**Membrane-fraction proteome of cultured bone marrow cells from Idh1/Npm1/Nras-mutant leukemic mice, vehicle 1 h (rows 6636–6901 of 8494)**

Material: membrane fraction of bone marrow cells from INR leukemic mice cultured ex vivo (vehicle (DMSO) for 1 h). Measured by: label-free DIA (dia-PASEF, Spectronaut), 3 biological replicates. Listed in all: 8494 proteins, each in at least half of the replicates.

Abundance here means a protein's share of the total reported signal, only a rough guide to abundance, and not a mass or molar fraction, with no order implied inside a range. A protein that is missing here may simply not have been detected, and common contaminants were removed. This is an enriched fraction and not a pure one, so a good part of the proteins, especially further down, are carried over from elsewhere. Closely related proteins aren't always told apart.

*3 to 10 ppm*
• Abca9 (ATP-binding cassette sub-family A member 9) — annotated in: membrane
• Abhd6 (Monoacylglycerol lipase ABHD6) — annotated in: late endosome membrane and lysosome
• Adrb2 (Beta-2 adrenergic receptor) — annotated in: cell membrane and early endosome
• Aff4 (AF4/FMR2 family member 4) — annotated in: nucleus and chromosome
• Aggf1 (Angiogenic factor with G patch and FHA domains 1) — annotated in: cytoplasm and secreted
• Akap9 (A-kinase anchor protein 9) — annotated in: Golgi and cytoplasm
• Akt1s1 (Proline-rich AKT1 substrate 1) — annotated in: cytoplasm and cytosol
• Alkbh1 (Nucleic acid dioxygenase ALKBH1) — annotated in: nucleus
• Ap4b1 (AP-4 complex subunit beta-1) — annotated in: Golgi
• Ap5s1 (AP-5 complex subunit sigma-1) — annotated in: cytoplasm and cytosol
• Appl2 (DCC-interacting protein 13-beta) — annotated in: early endosome membrane and nucleus
• Arl4c (ADP-ribosylation factor-like protein 4C) — annotated in: cell projection and filopodium
• Atf3 (Cyclic AMP-dependent transcription factor ATF-3) — annotated in: nucleus
• Atg4b (Cysteine protease ATG4B) — annotated in: cytoplasm and cytosol
• Atn1 (Atrophin-1) — annotated in: cytoplasm and perinuclear region
• Bag4 (BAG family molecular chaperone regulator 4) — annotated in: cytoplasm
• Baz2b (Bromodomain adjacent to zinc finger domain protein 2B) — annotated in: nucleus
• Bend3 (BEN domain-containing protein 3) — annotated in: nucleus and nucleolus
• Bmf (Bcl-2-modifying factor)
• Ca14 (Carbonic anhydrase 14) — annotated in: membrane
• Cables2 (CDK5 and ABL1 enzyme substrate 2)
• Calhm6 (Calcium homeostasis modulator protein 6) — annotated in: cell membrane
• Ccdc28b (Coiled-coil domain-containing protein 28B) — annotated in: cytoplasm and cytoskeleton
• Ccdc61 (Centrosomal protein CCDC61) — annotated in: cytoplasm and cytoskeleton
• Ccl6 (C-C motif chemokine 6) — annotated in: secreted
• Ccnd1 (G1/S-specific cyclin-D1) — annotated in: nucleus and cytoplasm
• Cd200r3 (Cell surface glycoprotein CD200 receptor 3) — annotated in: membrane
• Cd80 (T-lymphocyte activation antigen CD80) — annotated in: cell membrane
• Cdc42ep2 (Cdc42 effector protein 2) — annotated in: endomembrane system and cytoplasm
• Cdca8 (Borealin) — annotated in: nucleus and nucleolus
• Cdk10 (Cyclin-dependent kinase 10) — annotated in: cytoplasm and cytoskeleton
• Cdk17 (Cyclin-dependent kinase 17)
• Cep20 (Centrosomal protein 20) — annotated in: cytoplasm and cytoskeleton
• Cerk (Ceramide kinase) — annotated in: cytoplasm and cell membrane
• Cfl2 (Cofilin-2) — annotated in: nucleus and cytoplasm
• Chd7 (Chromodomain-helicase-DNA-binding protein 7) — annotated in: nucleus
• Cnih1 (Protein cornichon homolog 1) — annotated in: endoplasmic reticulum and Golgi
• Cnmd (Leukocyte cell-derived chemotaxin 1) — annotated in: secreted and extracellular space
• Cnot6 (CCR4-NOT transcription complex subunit 6) — annotated in: cytoplasm and nucleus
• Cnppd1 (Protein CNPPD1) — annotated in: membrane
• Crtc1 (CREB-regulated transcription coactivator 1) — annotated in: cytoplasm and nucleus
• Crtc3 (CREB-regulated transcription coactivator 3) — annotated in: nucleus and cytoplasm
• Ctdsp2 (Carboxy-terminal domain RNA polymerase II polypeptide A small phosphatase 2) — annotated in: nucleus
• Ctnna2 (Catenin alpha-2) — annotated in: cell membrane and cytoplasm
• Ctnnb1 (Catenin beta-1) — annotated in: cytoplasm and nucleus
• Cuedc2 (CUE domain-containing protein 2) — annotated in: cytoplasm and nucleus
• Cxcl16 (C-X-C motif chemokine 16) — annotated in: membrane
• Cxcr2 (C-X-C chemokine receptor type 2) — annotated in: cell membrane
• Dbn1 (Drebrin) — annotated in: cytoplasm and cell projection
• Dcaf1 (DDB1- and CUL4-associated factor 1) — annotated in: cytoplasm and nucleus
• Ddhd2 (Triacylglycerol hydrolase DDHD2) — annotated in: cytoplasm and cytosol
• Dennd1c (DENN domain-containing protein 1C) — annotated in: cytoplasm and cytosol
• Dhx34 (Probable ATP-dependent RNA helicase DHX34)
• Dnm3 (Dynamin-3) — annotated in: cytoplasm and cytoskeleton
• Dpcd (Protein DPCD)
• Dph1 (2-(3-amino-3-carboxypropyl)histidine synthase subunit 1) — annotated in: nucleus and cytoplasm
• Dph2 (2-(3-amino-3-carboxypropyl)histidine synthase subunit 2)
• Drosha (Ribonuclease 3) — annotated in: nucleus and nucleolus
• Eef1akmt1 (EEF1A lysine methyltransferase 1) — annotated in: cytoplasm
• Efcab14 (EF-hand calcium-binding domain-containing protein 14)
• Epc2 (Enhancer of polycomb homolog 2) — annotated in: nucleus
• Etfbkmt (Electron transfer flavoprotein beta subunit lysine methyltransferase) — annotated in: cytoplasm and mitochondrion
• F8a1 (40-kDa huntingtin-associated protein) — annotated in: cytoplasm and nucleus
• Fam133b (Protein FAM133B)
• Fam210b (Protein FAM210B, mitochondrial) — annotated in: mitochondrion
• Fanca (Fanconi anemia group A protein homolog) — annotated in: nucleus and cytoplasm
• Fancd2 (Fanconi anemia group D2 protein homolog) — annotated in: nucleus
• Fanci (Fanconi anemia group I protein homolog) — annotated in: nucleus and cytoplasm
• Fbxo7 (F-box only protein 7) — annotated in: cytoplasm and nucleus
• Fcf1 (rRNA-processing protein FCF1 homolog) — annotated in: nucleus and nucleolus
• Filip1l (Filamin A-interacting protein 1-like) — annotated in: cytoplasm and membrane
• Fnip2 (Folliculin-interacting protein 2) — annotated in: lysosome and cytoplasm
• Fzr1 (Fizzy-related protein homolog)
• Gab2 (GRB2-associated-binding protein 2) — annotated in: cytoplasm and cell membrane
• Galnt3 (Polypeptide N-acetylgalactosaminyltransferase 3) — annotated in: Golgi
• Ganc (Neutral alpha-glucosidase C)
• Gfod1 (Glucose-fructose oxidoreductase domain-containing protein 1) — annotated in: secreted
• Gid8 (Glucose-induced degradation protein 8 homolog) — annotated in: cytoplasm and nucleus
• Gimap4 (GTPase IMAP family member 4) — annotated in: cytoplasm and cytosol
• Gk5 (Glycerol kinase 5) — annotated in: cytoplasm
• Glmn (Glomulin)
• Gpn1 (GPN-loop GTPase 1) — annotated in: cytoplasm and nucleus
• Gpr137b (Integral membrane protein GPR137B) — annotated in: lysosome
• Gpr180 (Integral membrane protein GPR180) — annotated in: membrane
• Grap (GRB2-related adapter protein) — annotated in: membrane and synapse
• Gzmb (Granzyme B(G,H)) — annotated in: secreted and cytolytic granule
• Gzme (Granzyme E) — annotated in: cytolytic granule
• Haus2 (HAUS augmin-like complex subunit 2) — annotated in: cytoplasm and cytoskeleton
• Haus7 (HAUS augmin-like complex subunit 7) — annotated in: cytoplasm and cytoskeleton
• Hdac10 (Polyamine deacetylase HDAC10) — annotated in: cytoplasm and nucleus
• Hikeshi (Protein Hikeshi) — annotated in: cytoplasm and cytosol
• Hltf (Helicase-like transcription factor) — annotated in: cytoplasm and nucleus
• Hmbox1 (Homeobox-containing protein 1) — annotated in: nucleus and cytoplasm
• Ift22 (Intraflagellar transport protein 22 homolog) — annotated in: cell projection and cilium
• Ikbip (Inhibitor of nuclear factor kappa-B kinase-interacting protein) — annotated in: endoplasmic reticulum
• Ilrun (Protein ILRUN) — annotated in: cytoplasm and nucleus
• Ing4 (Inhibitor of growth protein 4) — annotated in: nucleus
• Inpp5a (Inositol polyphosphate-5-phosphatase A) — annotated in: cell membrane and cell projection
• Itgad (Integrin alpha-D) — annotated in: membrane
• Itsn1 (Intersectin-1) — annotated in: endomembrane system and synapse
• Kansl2 (KAT8 regulatory NSL complex subunit 2) — annotated in: nucleus and mitochondrion
• Kat2a (Histone acetyltransferase KAT2A) — annotated in: nucleus and chromosome
• Kat2b (Histone acetyltransferase KAT2B) — annotated in: nucleus and cytoplasm
• Kbtbd2 (Kelch repeat and BTB domain-containing protein 2)
• Kmt2c (Histone-lysine N-methyltransferase 2C) — annotated in: nucleus
• Knstrn (Small kinetochore-associated protein) — annotated in: nucleus and chromosome
• Lpar6 (Lysophosphatidic acid receptor 6) — annotated in: cell membrane
• Lrrc1 (Leucine-rich repeat-containing protein 1) — annotated in: cytoplasm and membrane
• Lrrc41 (Leucine-rich repeat-containing protein 41)
• Lrrk1 (Leucine-rich repeat serine/threonine-protein kinase 1) — annotated in: cytoplasm and cell membrane
• Lyrm7 (Complex III assembly factor LYRM7) — annotated in: mitochondrion
• Map3k1 (Mitogen-activated protein kinase kinase kinase 1)
• Map3k7 (Mitogen-activated protein kinase kinase kinase 7) — annotated in: cytoplasm and cell membrane
• Marchf1 (E3 ubiquitin-protein ligase MARCHF1) — annotated in: cytoplasmic vesicle membrane and late endosome membrane
• Mark3 (MAP/microtubule affinity-regulating kinase 3) — annotated in: cell membrane and cell projection
• Mbd1 (Methyl-CpG-binding domain protein 1) — annotated in: nucleus and chromosome
• Mbip (MAP3K12-binding inhibitory protein 1) — annotated in: nucleus and cytoplasm
• Mettl21A (Protein N-lysine methyltransferase METTL21A) — annotated in: cytoplasm
• Mfsd14a (Hippocampus abundant transcript 1 protein) — annotated in: membrane
• Mgat4b (Alpha-1,3-mannosyl-glycoprotein 4-beta-N-acetylglucosaminyltransferase B) — annotated in: Golgi
• Miga2 (Mitoguardin 2) — annotated in: mitochondrion
• Mkrn1 (E3 ubiquitin-protein ligase makorin-1)
• Mmd (Monocyte to macrophage differentiation factor) — annotated in: late endosome membrane and lysosome
• Mmp12 (Macrophage metalloelastase) — annotated in: secreted and extracellular space
• Mrc2 (C-type mannose receptor 2) — annotated in: membrane
• Mrtfa (Myocardin-related transcription factor A) — annotated in: cytoplasm and nucleus
• Ms4a6d (Membrane-spanning 4-domains subfamily A member 6D) — annotated in: membrane
• Mtfp1 (Mitochondrial fission process protein 1) — annotated in: mitochondrion
• Mus81 (Structure-specific endonuclease subunit MUS81) — annotated in: nucleus and nucleolus
• Mvb12b (Multivesicular body subunit 12B) — annotated in: endosome and late endosome membrane
• Myl3 (Myosin light chain 3)
• Mzt2 (Mitotic-spindle organizing protein 2) — annotated in: cytoplasm and cytoskeleton
• Naa80 (N-alpha-acetyltransferase 80) — annotated in: cytoplasm and cytosol
• Ndrg2 (Protein NDRG2) — annotated in: cytoplasm and perinuclear region
• Nectin2 (Nectin-2) — annotated in: cell membrane
• Nfkbie (NF-kappa-B inhibitor epsilon) — annotated in: cytoplasm
• Nlrp10 (NACHT, LRR and PYD domains-containing protein 10) — annotated in: cytoplasm and cell membrane
• Nopchap1 (NOP protein chaperone 1) — annotated in: nucleus
• Nr2c2ap (Nuclear receptor 2C2-associated protein) — annotated in: nucleus
• Nsun6 (tRNA (cytosine(72)-C(5))-methyltransferase NSUN6) — annotated in: cytoplasm
• Nt5m (5'(3')-deoxyribonucleotidase, mitochondrial) — annotated in: mitochondrion
• Nuf2 (Kinetochore protein Nuf2) — annotated in: nucleus and chromosome
• Nufip1 (FMR1-interacting protein NUFIP1) — annotated in: nucleus
• Odf2 (Outer dense fiber protein 2) — annotated in: cytoplasm and cytoskeleton
• Ogfod1 (Prolyl 3-hydroxylase OGFOD1) — annotated in: cytoplasm and nucleus
• Ogg1 (N-glycosylase/DNA lyase) — annotated in: nucleus and nucleoplasm
• P2ry12 (P2Y purinoceptor 12) — annotated in: cell membrane
• Pam (Peptidyl-glycine alpha-amidating monooxygenase) — annotated in: cytoplasmic vesicle and secretory vesicle membrane
• Pcdh15 (Protocadherin-15) — annotated in: cell membrane and secreted
• Pdcd7 (Programmed cell death protein 7) — annotated in: nucleus
• Pex2 (Peroxisome biogenesis factor 2) — annotated in: peroxisome
• Pgghg (Protein-glucosylgalactosylhydroxylysine glucosidase)
• Phaf1 (Phagosome assembly factor 1) — annotated in: cytoplasm and preautophagosomal structure
• Phc3 (Polyhomeotic-like protein 3) — annotated in: nucleus
• Pik3ca (Phosphatidylinositol 4,5-bisphosphate 3-kinase catalytic subunit alpha isoform)
• Pik3ip1 (Phosphoinositide-3-kinase-interacting protein 1) — annotated in: cell membrane
• Pkhd1l1 (Fibrocystin-L) — annotated in: membrane and cell projection
• Plxdc1 (Plexin domain-containing protein 1) — annotated in: cell membrane and cell junction
• Polk (DNA polymerase kappa) — annotated in: nucleus
• Postn (Periostin) — annotated in: Golgi and secreted
• Ppm1k (Protein phosphatase Mn(2+)-dependent 1K) — annotated in: mitochondrion
• Ppp1r11 (E3 ubiquitin-protein ligase PPP1R11)
• Ppp1r14b (Protein phosphatase 1 regulatory subunit 14B) — annotated in: cytoplasm
• Ppp1r37 (Protein phosphatase 1 regulatory subunit 37)
• Ppp2r3c (Serine/threonine-protein phosphatase 2A regulatory subunit B'' subunit gamma) — annotated in: nucleus and cytoplasm
• Prelp (Prolargin) — annotated in: secreted and extracellular space
• Prkci (Protein kinase C iota type) — annotated in: cytoplasm and membrane
• Procr (Endothelial protein C receptor) — annotated in: membrane
• Prr12 (Proline-rich protein 12) — annotated in: nucleus and postsynaptic density
• Ptprd (Receptor-type tyrosine-protein phosphatase delta) — annotated in: membrane
• Pwwp2b (PWWP domain-containing protein 2B) — annotated in: nucleus
• Q8K207 (Uncharacterized protein C1orf21 homolog)
• Q9CYI0 (Protein Njmu-R1)
• Rad51 (DNA repair protein RAD51 homolog 1) — annotated in: nucleus and cytoplasm
• Rad54b (DNA repair and recombination protein RAD54B) — annotated in: nucleus
• Rad54l (DNA repair and recombination protein RAD54-like) — annotated in: nucleus
• Ralgapa1 (Ral GTPase-activating protein subunit alpha-1) — annotated in: cytoplasm and nucleus
• Rchy1 (RING finger and CHY zinc finger domain-containing protein 1) — annotated in: nucleus and cytoplasm
• Rcor3 (REST corepressor 3) — annotated in: nucleus
• Recql5 (ATP-dependent DNA helicase Q5) — annotated in: nucleus and nucleoplasm
• Rgcc (Regulator of cell cycle RGCC) — annotated in: cytoplasm and nucleus
• Rgl1 (Ral guanine nucleotide dissociation stimulator-like 1)
• Rgl2 (Ral guanine nucleotide dissociation stimulator-like 2)
• Rgs3 (Regulator of G-protein signaling 3) — annotated in: cytoplasm and cell membrane
• Riok2 (Serine/threonine-protein kinase RIO2) — annotated in: cytoplasm
• Ripk2 (Receptor-interacting serine/threonine-protein kinase 2) — annotated in: cytoplasm and cell membrane
• Rnf115 (E3 ubiquitin-protein ligase RNF115) — annotated in: cytoplasm and cytoplasmic vesicle
• Rnf128 (E3 ubiquitin-protein ligase RNF128) — annotated in: cytoplasm and endomembrane system
• Rnf14 (E3 ubiquitin-protein ligase RNF14) — annotated in: cytoplasm and nucleus
• Rnf141 (RING finger protein 141) — annotated in: membrane
• Rnf166 (E3 ubiquitin-protein ligase RNF166) — annotated in: cytoplasm
• Rnf181 (E3 ubiquitin-protein ligase RNF181)
• Rnf25 (E3 ubiquitin-protein ligase RNF25) — annotated in: cytoplasm
• Rsad1 (Radical S-adenosyl methionine domain-containing protein 1, mitochondrial) — annotated in: mitochondrion
• Rtn1 (Reticulon-1) — annotated in: endoplasmic reticulum and Golgi
• Rubcn (Run domain Beclin-1-interacting and cysteine-rich domain-containing protein) — annotated in: late endosome and lysosome
• S100b (Protein S100-B) — annotated in: cytoplasm and nucleus
• Satb1 (DNA-binding protein SATB1) — annotated in: nucleus and pml body
• Sdhaf3 (Succinate dehydrogenase assembly factor 3, mitochondrial) — annotated in: mitochondrion
• Selenow (Selenoprotein W) — annotated in: cytoplasm
• Serpinb8 (Serpin B8) — annotated in: cytoplasm
• Serpine2 (Glia-derived nexin) — annotated in: secreted and extracellular space
• Sgcg (Gamma-sarcoglycan) — annotated in: cell membrane and sarcolemma
• Sgms2 (Phosphatidylcholine:ceramide cholinephosphotransferase 2) — annotated in: cell membrane and Golgi
• Sh3bp4 (SH3 domain-binding protein 4) — annotated in: membrane and clathrin-coated pit
• Sipa1l1 (Signal-induced proliferation-associated 1-like protein 1) — annotated in: cytoplasm and cytoskeleton
• Sirt1 (NAD-dependent protein deacetylase sirtuin-1) — annotated in: nucleus and pml body
• Skil (Ski-like protein)
• Slc25a14 (Brain mitochondrial carrier protein 1) — annotated in: mitochondrion
• Slc6a11 (Sodium- and chloride-dependent GABA transporter 3) — annotated in: cell membrane
• Smn1 (Survival motor neuron protein) — annotated in: nucleus and gem
• Smyd3 (Histone-lysine N-methyltransferase SMYD3) — annotated in: cytoplasm and nucleus
• Sppl3 (Signal peptide peptidase-like 3) — annotated in: endoplasmic reticulum and Golgi
• Srpk2 (SRSF protein kinase 2) — annotated in: cytoplasm and nucleus
• Susd3 (Sushi domain-containing protein 3) — annotated in: cell membrane
• Syp (Synaptophysin) — annotated in: cytoplasmic vesicle and secretory vesicle
• Szt2 (KICSTOR complex protein SZT2) — annotated in: lysosome and peroxisome
• Tab2 (TGF-beta-activated kinase 1 and MAP3K7-binding protein 2) — annotated in: membrane and endosome membrane
• Tada3 (Transcriptional adapter 3) — annotated in: nucleus
• Taf1 (Transcription initiation factor TFIID subunit 1) — annotated in: nucleus
• Taok1 (Serine/threonine-protein kinase TAO1) — annotated in: cytoplasm
• Tarbp1 (tRNA (guanosine(18)-2'-O)-methyltransferase TARBP1)
• Tbc1d1 (TBC1 domain family member 1) — annotated in: nucleus
• Tdp2 (Tyrosyl-DNA phosphodiesterase 2) — annotated in: nucleus and pml body
• Tec (Tyrosine-protein kinase Tec) — annotated in: cytoplasm and cell membrane
• Tfb2m (Dimethyladenosine transferase 2, mitochondrial) — annotated in: mitochondrion
• Them4 (Acyl-coenzyme A thioesterase THEM4) — annotated in: cell membrane and cell projection
• Tirap (Toll/interleukin-1 receptor domain-containing adapter protein) — annotated in: cytoplasm and cell membrane
• Tlr12 (Toll-like receptor 12) — annotated in: membrane
• Tlr4 (Toll-like receptor 4) — annotated in: cell membrane and early endosome
• Tmem134 (Transmembrane protein 134) — annotated in: membrane and cytoplasm
• Tmem17 (Transmembrane protein 17) — annotated in: cell projection and cilium membrane
• Tmem237 (Transmembrane protein 237) — annotated in: membrane and cell projection
• Tmem39b (Transmembrane protein 39B) — annotated in: endoplasmic reticulum
• Tmem51 (Transmembrane protein 51) — annotated in: membrane
• Tnfrsf11a (Tumor necrosis factor receptor superfamily member 11A) — annotated in: cell membrane and membrane raft
• Tnfrsf14 (Tumor necrosis factor receptor superfamily member 14) — annotated in: cell membrane
• Top3a (DNA topoisomerase 3-alpha) — annotated in: mitochondrion
• Traf1 (TNF receptor-associated factor 1) — annotated in: cytoplasm
• Traf5 (TNF receptor-associated factor 5) — annotated in: cytoplasm and cytosol
• Traf6 (TNF receptor-associated factor 6) — annotated in: cytoplasm and cell cortex
• Trim16 (Tripartite motif-containing protein 16) — annotated in: cytoplasm
• Trim3 (Tripartite motif-containing protein 3) — annotated in: cytoplasm and early endosome
• Trim36 (E3 ubiquitin-protein ligase Trim36) — annotated in: cytoplasm and cytoplasmic vesicle
• Trip4 (Activating signal cointegrator 1) — annotated in: nucleus and cytoplasm
• Trub2 (Pseudouridylate synthase TRUB2, mitochondrial) — annotated in: mitochondrion
• Ttf1 (Transcription termination factor 1) — annotated in: nucleus and nucleolus
• Txnrd3 (Thioredoxin reductase 3) — annotated in: cytoplasm and nucleus
• Ung (Uracil-DNA glycosylase) — annotated in: mitochondrion and nucleus
• Vps37c (Vacuolar protein sorting-associated protein 37C) — annotated in: late endosome membrane
• Wee1 (Wee1-like protein kinase) — annotated in: nucleus
• Xpa (DNA repair protein complementing XP-A cells homolog) — annotated in: nucleus
• Xrcc4 (DNA repair protein XRCC4) — annotated in: nucleus and chromosome
• Yeats2 (YEATS domain-containing protein 2) — annotated in: nucleus
• Zcchc7 (Zinc finger CCHC domain-containing protein 7) — annotated in: nucleus and nucleolus
• Zdhhc9 (Palmitoyltransferase ZDHHC9) — annotated in: endoplasmic reticulum and Golgi
• Zkscan3 (Zinc finger protein with KRAB and SCAN domains 3) — annotated in: nucleus and cytoplasm
• Zmym5 (Zinc finger MYM-type protein 5) — annotated in: nucleus
• Znf106 (Zinc finger protein 106) — annotated in: nucleus and nucleolus
• Znf148 (Zinc finger protein 148) — annotated in: nucleus
• Znf608 (Zinc finger protein 608)
• Znhit3 (Zinc finger HIT domain-containing protein 3) — annotated in: cytoplasm and nucleus
• Znhit6 (Box C/D snoRNA protein 1)
• Zscan21 (Zinc finger and SCAN domain-containing protein 21) — annotated in: nucleus
• Zscan26 (Zinc finger and SCAN domain-containing protein 26) — annotated in: nucleus
• Zwilch (Protein zwilch homolog) — annotated in: chromosome and centromere